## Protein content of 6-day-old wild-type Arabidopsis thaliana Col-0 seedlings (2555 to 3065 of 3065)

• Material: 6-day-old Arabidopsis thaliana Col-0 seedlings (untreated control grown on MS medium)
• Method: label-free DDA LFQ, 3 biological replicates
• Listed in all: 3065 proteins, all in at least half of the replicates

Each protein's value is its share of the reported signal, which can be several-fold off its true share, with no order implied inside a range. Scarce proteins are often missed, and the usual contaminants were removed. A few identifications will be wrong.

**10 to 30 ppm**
symbol	name
AAE1	Butanoate--CoA ligase AAE1
AAE13	Malonate--CoA ligase
ABC1K3	Protein ACTIVITY OF BC1 COMPLEX KINASE 3, chloroplastic
ABCC1	ABC transporter C family member 1
ACA1	Alpha carbonic anhydrase 1, chloroplastic
ACA2	Calcium-transporting ATPase 2, plasma membrane-type
ACH2	Acyl-CoA hydrolase 2
AHA3	ATPase 3, plasma membrane-type
AIR9	187-kDa microtubule-associated protein AIR9
ALAAT2	Alanine aminotransferase 2, mitochondrial
ALY1	THO complex subunit 4A
AOC3	Allene oxide cyclase 3, chloroplastic
APY2	Apyrase 2
ARASP	Membrane metalloprotease ARASP, chloroplastic
At1g06650/At1g06640	1-aminocyclopropane-1-carboxylate oxidase homolog 3
At1g13440	glyceraldehyde-3-phosphate dehydrogenase (phosphorylating)
At1g16700	NADH dehydrogenase [ubiquinone] iron-sulfur protein 8-B, mitochondrial
At1g19880	Regulator of chromosome condensation (RCC1) family protein
At1g21080	At1g21080/T22I11_9
At1g28350	Tyrosine--tRNA ligase 2, cytoplasmic
At1g28670/At1g28650	GDSL esterase/lipase At1g28670
At1g32220	Uncharacterized protein At1g32220, chloroplastic
At1g51730	Ubiquitin-conjugating enzyme family protein
At1g53760	K+-H+ exchange-like protein
At1g55450	At1g55450/T5A14_14
At1g57770	FAD/NAD(P)-binding oxidoreductase family protein
At1g60690	Probable aldo-keto reductase 3
At1g71840	Transducin family protein / WD-40 repeat family protein
At1g72640	NAD(P)-binding Rossmann-fold superfamily protein
At1g75220	Sugar transporter ERD6-like 6
At1g77060	Carboxyvinyl-carboxyphosphonate phosphorylmutase, chloroplastic
At1g80270	Pentatricopeptide repeat-containing protein At1g80270, mitochondrial
At2g03640	At2g03640
At2g05310	Expressed protein
At2g24280	Putative prolylcarboxypeptidase
At2g25280	AmmeMemoRadiSam system protein B
At2g25310	ER membrane protein complex subunit-like protein (DUF2012)
At2g33255	Haloacid dehalogenase-like hydrolase domain-containing protein At2g33255
At2g33840	Tyrosine--tRNA ligase 1, cytoplasmic
At2g34970	Translation initiation factor eIF2B subunit epsilon
At2g35810	Expressed protein
At2g37230	Large ribosomal subunit protein mL102 (rPPR5)
At2g39795	Uncharacterized protein At2g39795, mitochondrial
At2g41950/T6D20.6	Uncharacterized protein At2g41950/T6D20.6
At2g45060	Alanine-tRNA ligase
At3g03980	NADPH-dependent aldehyde reductase-like protein, chloroplastic
At3g07680	Transmembrane emp24 domain-containing protein p24beta2
At3g18410	NADH dehydrogenase [ubiquinone] 1 beta subcomplex subunit 10-B
At3g18430	Calcineurin b subunit (Protein phosphatase 2b regulatory subunit)-like protein
At3g62400/At2g47380/At5g61310	Cytochrome c oxidase subunit 5C-2
At4g05400	At4g05400
At4g17270/At5g47540	Putative MO25-like protein At4g17270
At4g22690	Putative cytochrome P450 protein
At4g29700	Alkaline-phosphatase-like family protein
At4g36700	Vicilin-like seed storage protein At4g36700
At4g37550	Acetamidase/Formamidase family protein
At5g02890	At5g02890
At5g03900	Uncharacterized protein At5g03900, chloroplastic
At5g04885	Uncharacterized protein At5g04885
At5g11680	Classical AGP protein
At5g12410	At5g12410
At5g14450	GDSL esterase/lipase At5g14450
At5g16730	WEB family protein At5g16730, chloroplastic
At5g18800	NADH dehydrogenase [ubiquinone] 1 alpha subcomplex subunit 8-B
At5g20400	2-oxoglutarate (2OG) and Fe(II)-dependent oxygenase superfamily protein
At5g21060	Homoserine dehydrogenase
At5g35180	ENHANCED DISEASE RESISTANCE protein (DUF1336)
At5g38940	Germin-like protein subfamily 1 member 11
At5g42765	Plasma membrane fusion protein
At5g48900	Probable pectate lyase 20
At5g58410	E3 ubiquitin-protein ligase listerin
ATAB2	Protein TAB2 homolog, chloroplastic
ATR1	NADPH--cytochrome P450 reductase 1
ATTI6	Defensin-like protein 197
AXR1	NEDD8-activating enzyme E1 regulatory subunit AXR1
AXX17_At3g06940	DNA/RNA-binding protein Alba-like domain-containing protein
AXX17_At4g02350	Coenzyme Q-binding protein COQ10 START domain-containing protein
AXX17_At5g65730	Thioredoxin-like protein AAED1, chloroplastic
BCA5	Beta carbonic anhydrase 5, chloroplastic
BCE2	Lipoamide acyltransferase component of branched-chain alpha-keto acid dehydrogenase complex, mitochondrial
BCHC2	BEACH domain-containing protein C2
BGAL4	Beta-galactosidase 4
BIG2	Brefeldin A-inhibited guanine nucleotide-exchange protein 2
C50	Chaperone protein dnaJ 50
CALS9	Callose synthase 9
CAS1	Cycloartenol synthase
CATHB2	Cathepsin B-like protease 2
CAX1	Vacuolar cation/proton exchanger 1
CBSCBSPB4/CBSCBSPB5	CBS domain-containing protein CBSCBSPB4
CCS	Copper chaperone for superoxide dismutase, chloroplastic/cytosolic
CESA1	Cellulose synthase A catalytic subunit 1 [UDP-forming]
CHMP1B	ESCRT-related protein CHMP1B
CID4	Polyadenylate-binding protein-interacting protein 4
CLSC5	Probable methyltransferase At1g29790
COG1	Conserved oligomeric Golgi complex subunit 1
COQ9	Ubiquinone biosynthesis protein
COX5B-2	Cytochrome c oxidase subunit 5b-2, mitochondrial
COX6A	Cytochrome c oxidase subunit 6a, mitochondrial
CPA	N-carbamoylputrescine amidase
CRT3	Calreticulin-3
CS26	S-sulfo-L-cysteine synthase (O-acetyl-L-serine-dependent), chloroplastic
CSN7	COP9 signalosome complex subunit 7
CSP4	Cold shock domain-containing protein 4
CYP706A5	At4g12310
CYP71	Peptidyl-prolyl cis-trans isomerase CYP71
CYP71B2	Cytochrome P450 71B2
ECHIA	Probable enoyl-CoA hydratase 1, peroxisomal
EMB1796	Pentatricopeptide repeat-containing protein At3g49240, mitochondrial
EMB2731	ER membrane protein complex subunit 8/9 homolog
ERD15	Protein EARLY RESPONSIVE TO DEHYDRATION 15
ERDJ3B	DnaJ protein ERDJ3B
EXA1	Protein ESSENTIAL FOR POTEXVIRUS ACCUMULATION 1
EXL2	Protein EXORDIUM-like 2
F11F12.19	F11F12.19 protein
F18E5.190	Organic solute transporter ostalpha protein (DUF300)
F24M12.180	Uncharacterized protein F24M12.180
FAD-OXR	Berberine bridge enzyme-like 22
FAHD1/FAHD2	Oxaloacetate tautomerase FAHD1, mitochondrial
FAP3	Fatty-acid-binding protein 3, chloroplastic
FC2	Ferrochelatase-2, chloroplastic
FIM5	Fimbrin-5
FKBP19	Peptidyl-prolyl cis-trans isomerase FKBP19, chloroplastic
FLA13	Fasciclin-like arabinogalactan protein 13
FREE1	Protein FREE1
FTSH11	ATP-dependent zinc metalloprotease FTSH 11, chloroplastic/mitochondrial
G6PD6	Glucose-6-phosphate 1-dehydrogenase 6, cytoplasmic
GAMMA-ADR	AP-1 complex subunit gamma-1
GASA6/GASA13	Gibberellin-regulated protein 6
GAUT1/GAUT3	Polygalacturonate 4-alpha-galacturonosyltransferase
GB210	Nuclear pore complex protein GP210
GEM	GLABRA2 expression modulator
GH3.17	Indole-3-acetic acid-amido synthetase GH3.17
GLN1-5	Glutamine synthetase cytosolic isozyme 1-5
GLX2-4	Probable hydroxyacylglutathione hydrolase 2, chloroplastic
GSTU1	Glutathione S-transferase U1
GSTU25	Glutathione S-transferase U25
GSTU26	Glutathione S-transferase U26
HEL	Hevein-like preproprotein
HISN6B/HISN6A	Histidinol-phosphate aminotransferase 2, chloroplastic
HOZ	Non-canonical heme oxygenase HOZ, chloroplastic
HSP70-16	Heat shock 70 kDa protein 16
HXK2	Hexokinase-2
IMPL1	Phosphatase IMPL1, chloroplastic
IQD2	Protein IQ-DOMAIN 2
ITPK1	Inositol-tetrakisphosphate 1-kinase 1
JAL41	Jacalin-related lectin 41
JMJ30	Lysine-specific demethylase JMJ30
KAT1	3-ketoacyl-CoA thiolase 1, peroxisomal
KOR	Endoglucanase 25
KTI4	Kunitz trypsin inhibitor 4
LACS8	Long chain acyl-CoA synthetase 8
LAP3	Leucine aminopeptidase 3, chloroplastic
LETM1	Mitochondrial proton/calcium exchanger protein
LPCAT1	Lysophospholipid acyltransferase 1
LRX5	Leucine-rich repeat extensin-like protein 5
LSM2	Sm-like protein LSM2
LSM4	Sm-like protein LSM4
LTL1	GDSL esterase/lipase LTL1
MAM3	Methylthioalkylmalate synthase 3, chloroplastic
MCCA	Methylcrotonoyl-CoA carboxylase subunit alpha, mitochondrial
MCM23.1	MIF4G domain-containing protein / MA3 domain-containing protein
MDN11.10	2-oxoglutarate (2OG) and Fe(II)-dependent oxygenase superfamily protein
MEFG1/MEFG2	Elongation factor G-1, mitochondrial
MES3	Methylesterase 3
MJC20.26	Prostaglandin E synthase 2
MKK5	Mitogen-activated protein kinase kinase 5
MMI9.17	At5g62340
MMI9.18	Plant invertase/pectin methylesterase inhibitor superfamily protein
MRG7.18	Uncharacterized protein At5g18230
MRS2-11	Magnesium transporter MRS2-11, chloroplastic
MSJ1.26	DNA polymerase V family
MSR1	Protein MANNAN SYNTHESIS-RELATED 1
MSR2	Protein MANNAN SYNTHESIS-RELATED 2
MTV1	Protein MODIFIED TRANSPORT TO THE VACUOLE 1
MTX1	Mitochondrial outer membrane import complex protein METAXIN
MUSE7	28 kDa heat/acid-stable phosphoprotein-like protein
NAT6	Nucleobase-ascorbate transporter 6
NCBP	Eukaryotic translation initiation factor NCBP
NMT3	Phosphoethanolamine N-methyltransferase 3
NUDT1	Nudix hydrolase 1
NUDT19	Nudix hydrolase 19, chloroplastic
NUP93A	Nuclear pore complex protein NUP93A
OEP80	Outer envelope protein 80, chloroplastic
P58IPK	DnaJ protein P58IPK homolog
PAL3	Phenylalanine ammonia-lyase 3
PATROL1	Protein unc-13 homolog
PCP-LIKE	Small nuclear ribonucleoprotein E
PDS5C	Sister chromatid cohesion protein PDS5 homolog C
PDX12	Pyridoxal 5'-phosphate synthase-like subunit PDX1.2
PECT1	Ethanolamine-phosphate cytidylyltransferase
PES1	Phytyl ester synthase 1, chloroplastic
PFD3	Prefoldin subunit 3
PFD5	Prefoldin subunit 5
PFK1	ATP-dependent 6-phosphofructokinase 1
PGLP2	Phosphoglycolate phosphatase 2
PHOS32	Universal stress protein PHOS32
PI4KA1	Phosphatidylinositol 4-kinase alpha 1
PME1	Pectinesterase 1
PNSL2	Photosynthetic NDH subunit of lumenal location 2, chloroplastic
PPR336	Small ribosomal subunit protein mS86 (rPPR1)
PRF3	Profilin-3
PRFB1	Peptide chain release factor PrfB1, chloroplastic
PRS1	Ribose-phosphate pyrophosphokinase 1, chloroplastic
PTAC12	Protein PLASTID TRANSCRIPTIONALLY ACTIVE 12, chloroplastic
PTAC14	Protein PLASTID TRANSCRIPTIONALLY ACTIVE 14
PTAC6	PLASTID TRANSCRIPTIONALLY ACTIVE protein 6, chloroplastic
PYD2	Dihydropyrimidinase
PYRD	Dihydroorotate dehydrogenase (quinone), mitochondrial
QUA3	Probable pectin methyltransferase QUA3
RABA1D	Ras-related protein RABA1d
RABE1A	Ras-related protein RABE1a
RABG3E	Ras-related protein RABG3e
RACK1C	Small ribosomal subunit protein RACK1x
RAD52-2	DNA repair RAD52-like protein 2, chloroplastic
RBSK	Ribokinase
RH50	DEAD-box ATP-dependent RNA helicase 50
RPL18AC	Large ribosomal subunit protein eL20x
RPL3B	Large ribosomal subunit protein uL3m
RPL7A	Large ribosomal subunit protein uL30z
RPS11B	Small ribosomal subunit protein uS17y
RRA3	Arabinosyltransferase RRA3
RSZ22A	Serine/arginine-rich splicing factor RSZ22A
RTNLB4	Reticulon-like protein B4
RTNLB8	Reticulon-like protein B8
RZ1A	Glycine-rich RNA-binding protein RZ1A
SAD2	Importin beta-like SAD2
SAT3	Serine acetyltransferase 3, mitochondrial
SCAMP3	Secretory carrier-associated membrane protein 3
SCAMP4	Secretory carrier-associated membrane protein 4
SCL30A	Serine/arginine-rich SC35-like splicing factor SCL30A
SDC	Serine decarboxylase
SEC3A/SEC3B	Exocyst complex component SEC3A
SEOB	Protein SIEVE ELEMENT OCCLUSION B
SOT18	Cytosolic sulfotransferase 18
SUC2	Sucrose transport protein SUC2
SUS4	Sucrose synthase 4
SYP121	Syntaxin-121
SYP22	Syntaxin-22
T14D3.130	Uncharacterized protein T14D3.130
T18B22.20	acid phosphatase
T18N14.110	Pulmonary surfactant-associated protein B
T1B9.26	PPPDE putative thiol peptidase family protein
T26J12.6	T26J12.6 protein
TET3	Tetraspanin-3
THY-1/THY-2	Bifunctional dihydrofolate reductase-thymidylate synthase 1
TIM17-2	Mitochondrial import inner membrane translocase subunit TIM17-2
TIM22-2	Chloroplastic import inner membrane translocase subunit TIM22-2
TOL3	TOM1-like protein 3
TPR10	Ankyrin repeat family protein
TRM4B	S-adenosyl-L-methionine-dependent methyltransferases superfamily protein
TRPA1	Tryptophan synthase alpha chain
TRX2	Thioredoxin H2
TS2	Threonine synthase 2, chloroplastic
TUBB8	Tubulin beta-8 chain
U2AF65A	Splicing factor U2af large subunit A
UBA2C	UBP1-associated protein 2C
UBC27	Ubiquitin-conjugating enzyme E2 27
UCH3	Ubiquitin carboxyl-terminal hydrolase 3
UGT73B1	UDP-glycosyltransferase 73B1
UGT73B4/UGT73B5	UDP-glycosyltransferase 73B4
UGT74C1	UDP-glycosyltransferase 74C1
VHA-E3	V-type proton ATPase subunit E3
VPS11	Vacuolar protein-sorting-associated protein 11 homolog
VPS41	Vacuolar protein sorting-associated protein 41 homolog
VSP3	Acid phosphatase-like protein
VSR1	Vacuolar-sorting receptor 1
WAT1	Protein WALLS ARE THIN 1
WDL5	Protein WVD2-like 5
WDR12	Ribosome biogenesis protein WDR12 homolog
XI-K	Myosin-17
XRN3	5'-3' exoribonuclease 3

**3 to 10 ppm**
gene	description
2-OXOGLUTARATE	2-oxoglutarate (2OG) and Fe(II)-dependent oxygenase superfamily protein
ABC1K1	Protein ACTIVITY OF BC1 COMPLEX KINASE 1, chloroplastic
ABCC14/ABCC4	ABC transporter C family member 14
ABR	AT3g02480/F16B3_11
ACCT1	Acetyl-CoA acetyltransferase 1
ADF4	Actin-depolymerizing factor 4
ADS3	Palmitoyl-monogalactosyldiacylglycerol delta-7 desaturase, chloroplastic
ADT6	Arogenate dehydratase/prephenate dehydratase 6, chloroplastic
AGAL2	Alpha-galactosidase 2
AGO4	Protein argonaute 4
APR2	5'-adenylylsulfate reductase 2, chloroplastic
APUM1/APUM3/APUM2	Pumilio homolog 1
ARP7	Actin-related protein 7
At1g04970	Putative BPI/LBP family protein At1g04970
At1g10490	RNA cytidine acetyltransferase 1
At1g15480	Pentatricopeptide repeat-containing protein At1g15480, mitochondrial
At1g16560	Post-GPI attachment to proteins factor 3
At1g30070	Calcyclin-binding protein
At1g49975	At1g49975
At1g52320	BZIP protein, putative; 48652-45869
At1g63010	SPX domain-containing membrane protein At1g63010
At1g65220	ARM repeat superfamily protein
At1g74640	Alpha/beta-Hydrolases superfamily protein
At1g75560	DNA-binding protein
At1g76200	NADH dehydrogenase [ubiquinone] 1 beta subcomplex subunit 2
At1g77550	At1g77550
At1g80930	At1g80930/F23A5_23
At2g12400	Plasma membrane fusion protein
At2g18330	AAA-type ATPase family protein
At2g22425	Signal peptidase complex subunit 1
At2g25800	Elongation factor Ts (DUF810)
At2g26730	Probable inactive receptor kinase At2g26730
At2g32600	At2g32600/T26B15.16
At2g32850	non-specific serine/threonine protein kinase
At2g37990	Ribosome biogenesis regulatory protein homolog
At2g44230	At2g44230/F4I1.4
At3g01570	Oleosin 5
At3g06530	Uncharacterized protein At3g06530
At3g07180	GPI transamidase component PIG-S-like protein
At3g13560	Glucan endo-1,3-beta-glucosidase 4
At3g15180	ARM repeat superfamily protein
At3g25700	Eukaryotic aspartyl protease family protein
At3g45770	Enoyl-[acyl-carrier-protein] reductase, mitochondrial
At3g46220	E3 UFM1-protein ligase 1 homolog
At3g49140	Uncharacterized protein At3g49140
At3g62580	Late embryogenesis abundant protein (LEA) family protein
At4g00090	AT4g00090/F6N15_8
At4g03200	Catalytics
At4g07390	Mannose-P-dolichol utilization defect 1 protein homolog 2
At4g08350	Putative transcription elongation factor SPT5 homolog 1
At4g15630	CASP-like protein 1E1
At4g21110	AT4g21110/F7J7_50
At4g22290	Uncharacterized protein AT4g22290
At4g31140	Glucan endo-1,3-beta-glucosidase 5
At4g31210	DNA topoisomerase
At4g31830	At4g31830
At4g32285	Probable clathrin assembly protein At4g32285
At4g35360	At4g35360/F23E12_80
At4g39860	Hematological/neurological-like protein
At5g05210	Surfeit locus protein 6
At5g08100	Isoaspartyl peptidase/L-asparaginase 1
At5g10770	Aspartyl protease family protein At5g10770
At5g11340	Acyl-CoA N-acyltransferases (NAT) superfamily protein
At5g15810	tRNA (guanine(26)-N(2))-dimethyltransferase 1
At5g15980	Small ribosomal subunit protein mS81 (rPPR8)
At5g17000	2-alkenal reductase [NAD(P)(+)]
At5g19485	Translation initiation factor eIF2B subunit gamma
At5g19680	Protein phosphatase 1 regulatory inhibitor subunit PPP1R7 homolog
At5g20655	Vacuolar membrane protease
At5g23390	AT5g23390/T32G24_2
At5g49555	Pyridine nucleotide-disulfide oxidoreductase domain-containing protein 2
At5g58090	Glucan endo-1,3-beta-glucosidase 6
At5g66590	CAP (Cysteine-rich secretory proteins, Antigen 5, and Pathogenesis-related 1 protein) superfamily protein
ATEH1	Calcium-binding EF hand family protein
ATJ15	Chaperone protein dnaJ 15
ATP23	Mitochondrial inner membrane protease ATP23
AXX17_At2g40170	Peroxisomal membrane 22 kDa (Mpv17/PMP22) family protein
AXX17_At3g11970	Uncharacterized protein
AXX17_At3g27150	Nuclear transport factor 2 (NTF2) family protein with RNA binding (RRM-RBD-RNP motifs) domain-containing protein
AXX17_At5g28100	ARM repeat superfamily protein
AXX17_ATUG01840	6,7-dimethyl-8-ribityllumazine synthase
BAM1	Beta-amylase 1, chloroplastic
CALS10	Callose synthase 10
CASP	Protein CASP
CHS	Chalcone synthase
CHY1	3-hydroxyisobutyryl-CoA hydrolase 1
COG3	Conserved oligomeric Golgi complex subunit 3
CP12-1	Calvin cycle protein CP12-1, chloroplastic
CPSF73-I	Cleavage and polyadenylation specificity factor subunit 3-I
CYP705A5	Cytochrome P450 705A5
CYP71B5	Cytochrome P450 71B5
CYP71B6	Cytochrome P450 71B6
DCL	Protein DCL homolog, chloroplastic
DGS1	Protein DGS1, mitochondrial
DSK2B	Ubiquitin domain-containing protein DSK2b
EIF4B1	Eukaryotic translation initiation factor 4B1
EMB514	Protein EMBRYO DEFECTIVE 514
EXPA3	Expansin-A3
F10K1.21	F10K1.21 protein
F12E4_190	FAD synthase
F13I12.50	At3g47000
F14M2.18	F14M2.18 protein
F16B3.34	F16B3.34 protein
F21M12.24	F21M12.24 protein
F21M12.26	Multiple inositol polyphosphate phosphatase 1
F21O3.17	F21O3.17 protein
F26G5_140	At3g44190
F2J6.5	F2J6.5 protein
F3E22.19	F3E22.19 protein
F5A18.25	Uncharacterized protein F24J13.14
F6H11.120	Lysosomal Pro-X carboxypeptidase - like protein
FATA	Oleoyl-acyl carrier protein thioesterase 1, chloroplastic
FCLY	Farnesylcysteine lyase
FHY1	Flavin mononucleotide hydrolase 1, chloroplatic
FIS1A	Mitochondrial fission 1 protein A
FMOGS-OX5	Flavin-containing monooxygenase FMO GS-OX5
FTSHI5	Probable inactive ATP-dependent zinc metalloprotease FTSHI 5, chloroplastic
GATC	Glutamyl-tRNA(Gln) amidotransferase subunit C, chloroplastic/mitochondrial
GEBPL	GLABROUS1 enhancer-binding protein-like
GGCT2;3	Gamma-glutamylcyclotransferase 2-3
GHS1	Ribosomal protein S21 family protein
GRV2	DnaJ homolog subfamily C GRV2
GRXC1	Glutaredoxin-C1
GSNAP	Gamma-soluble NSF attachment protein
GULLO5/GULLO6	L-gulonolactone oxidase 5
HEN2	DExH-box ATP-dependent RNA helicase DExH10
HMGB3/HMGB2	High mobility group B protein 3
HON5	At1g48620
HSP90-4	Heat shock protein 90-4
ICP55	Intermediate cleaving peptidase 55, mitochondrial
KCS8	3-ketoacyl-CoA synthase 8
KEU	SNARE-interacting protein KEULE
LCB1	Long chain base biosynthesis protein 1
lea32	LEA
LIR1	Light-regulated protein 1, chloroplastic
LTP8	Non-specific lipid-transfer protein 8
MAH20.14	Calcium-binding EF hand family protein
MDC12.19	Protein GET4
MFS1	Major facilitator superfamily protein
MJI6.21	Cofactor-independent phosphoglycerate mutase
MOCS3	Adenylyltransferase and sulfurtransferase MOCS3
MOR1	Protein MOR1
MSF3.15	Signal recognition particle receptor subunit beta
MSRA3/MSRA1	Peptide methionine sulfoxide reductase A3
MWD22.17	At5g51220
MWF20.9	AT5g43400/MWF20_9
NIFU2	NifU-like protein 2, chloroplastic
NIT2	Nitrilase 2
NSP4	Thiohydroximate-O-sulfate sulfur/sulfate-lyase (nitrile-forming) NSP4
NUP205	Nuclear pore complex protein NUP205
OPR3	12-oxophytodienoate reductase 3
ORRM6	Organelle RRM domain-containing protein 6, chloroplastic
P2	NADP-dependent alkenal double bond reductase P2
PAI1	N-(5-phosphoribosyl)anthranilate isomerase 2, chloroplastic
PANK2	Pantothenate kinase 2
PLDGAMMA1	Phospholipase D gamma 1
PLP1	Patatin-like protein 1
PPA2	Soluble inorganic pyrophosphatase 2
PRA1F3/PRA1F4	PRA1 family protein F3
PTI12	PTI1-like tyrosine-protein kinase 2
PUMY	Pseudouridine-5'-phosphate glycosidase
PUX7	Plant UBX domain-containing protein 7
RBG3	Glycine-rich RNA-binding protein 3, mitochondrial
RBP47B'	Polyadenylate-binding protein RBP47B'
RH39	DEAD-box ATP-dependent RNA helicase 39
RH51	DEAD-box ATP-dependent RNA helicase 51
RH6	DEAD-box ATP-dependent RNA helicase 6
ROG2	Trafficking protein particle complex subunit-like protein
RPA2A	Replication protein A 32 kDa subunit A
RPS16-2	Small ribosomal subunit protein bS16m/bS16c
RPS9M	Small ribosomal subunit protein uS9m
SAE2	SUMO-activating enzyme subunit 2
SAT5	Serine acetyltransferase 5
SBE2.1	1,4-alpha-glucan-branching enzyme 2-1, chloroplastic/amyloplastic
SCYL2B	SCY1-like protein 2 B
SDHAF2	Succinate dehydrogenase assembly factor 2, mitochondrial
SEC13A	Protein transport protein SEC13 homolog A
SEC24C	Protein transport protein SEC24 C
SR1IP1	BTB/POZ domain-containing protein SR1IP1
STR4A	Rhodanese-like domain-containing protein 4A, chloroplastic
SUC1	Sucrose transport protein SUC1
SWIB4	At3g03590
SYP32	Syntaxin-32
T14E10_10	beta-galactosidase
T17J13.70	Uncharacterized protein T17J13.70
T20N10_10	Ribosomal protein L1p/L10e family
TAF15B	Transcription initiation factor TFIID subunit 15b
TFCA	Tubulin-folding cofactor A
TH1	Thiamine biosynthetic bifunctional enzyme TH1, chloroplastic
THA2	Probable low-specificity L-threonine aldolase 2
TIM8	Mitochondrial import inner membrane translocase subunit TIM8
TOC132	Translocase of chloroplast 132, chloroplastic
TOL2	TOM1-like protein 2
TOM7-1	Mitochondrial import receptor subunit TOM7-1
TPS23/TPS27	1,8-cineole synthase 2, chloroplastic
TRAPPC13	At2g47960/T9J23.10
TRAPPC8	Tetratricopeptide repeat (TPR)-like superfamily protein
TTRAPPC2(L)	Trafficking protein particle complex subunit 2-like protein
UGT75C1	UDP-glycosyltransferase 75C1
UGT79B2/UGT79B3	UDP-glycosyltransferase 79B2
UXS5/UXS6	UDP-glucuronic acid decarboxylase 5
VCL1	Protein VACUOLELESS1
VPS53	Vacuolar protein sorting-associated protein 53 A
WEB1	Protein WEAK CHLOROPLAST MOVEMENT UNDER BLUE LIGHT 1
WHY2	Single-stranded DNA-binding protein WHY2, mitochondrial
WLIM2B	LIM domain-containing protein WLIM2b
WLIN2A	LIM domain-containing protein WLIM2a
ycf2-A	Protein Ycf2

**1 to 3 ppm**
gene name	name
AAE15	Long-chain-fatty-acid--[acyl-carrier-protein] ligase AEE15, chloroplastic
ABCI21	ABC transporter I family member 21
ADS1	Delta-9 acyl-lipid desaturase 1
At1g04780	Ankyrin repeat family protein
At1g05320	Uncharacterized protein At1g05320
At1g28600	GDSL esterase/lipase At1g28600
At1g30470	SIT4 phosphatase-associated family protein
At1g58280	Phosphoglycerate mutase-like protein 2
At1g64330	At1g64330
At2g36480	Uncharacterized protein At2g36480
At3g09470	UNC93-like protein 3
At3g26560	Probable pre-mRNA-splicing factor ATP-dependent RNA helicase DEAH5
At4g00585	Transmembrane protein
At4g09520	Cofactor-independent phosphoglycerate mutase
At4g12770/AUXI1	Auxilin-related protein 2
At5g23575	AT5g08500/MAH20_6
AXX17_At5g07630	HXXXD-type acyl-transferase family protein
F26O13.220	At3g51580
FKGP	Bifunctional fucokinase/GDP-fucose pyrophosphorylase
GHR1	LRR receptor-like serine/threonine-protein kinase GHR1
MORF1	Multiple organellar RNA editing factor 1, mitochondrial
NUDT23	Nudix hydrolase 23, chloroplastic
PAHX	Phytanoyl-CoA dioxygenase
PIR	Protein PIR
RD22	BURP domain protein RD22
RS31/RS31A	Serine/arginine-rich splicing factor RS31
SGR6	Protein SHOOT GRAVITROPISM 6
SWA1	Protein SLOW WALKER 1
TFIIS	Transcription elongation factor TFIIS
TPK1	Thiamine pyrophosphokinase 1

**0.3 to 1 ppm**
gene	protein name
CKL8/CKL13	Casein kinase 1-like protein 8
RTNLB6	Reticulon-like protein B6